Title: CD630_04890 (phosphoribosylaminoimidazolesuccinocarboxamide synthase), Clostridioides difficile [Q188T0]

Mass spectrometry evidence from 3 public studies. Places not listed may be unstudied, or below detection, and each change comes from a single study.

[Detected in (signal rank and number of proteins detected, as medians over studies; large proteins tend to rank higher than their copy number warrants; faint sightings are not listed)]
• cultured cells (Clostridioides difficile with Agathobacter rectalis)	no. 77 of 1700 (1 study)
• cultured cells	no. 230 of 1600 (3 studies, 64 to 810)

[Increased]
• co-culture with Agathobacter rectalis vs mono-culture, in Clostridioides difficile 630 grown anaerobically in mGAM medium: 3.7x (n=4)